Cofilin/actin-depolymerizing factor homolog (725718) in Apis mellifera [A0A7M7H478]

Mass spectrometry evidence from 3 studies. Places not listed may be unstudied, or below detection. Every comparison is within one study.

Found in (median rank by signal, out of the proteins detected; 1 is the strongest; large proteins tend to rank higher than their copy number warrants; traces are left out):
• whole body; rank 98 of 1700 (1 study)
• sperm; rank 200 of 3400 (1 study)
• venom; rank 190 of 450 (1 study)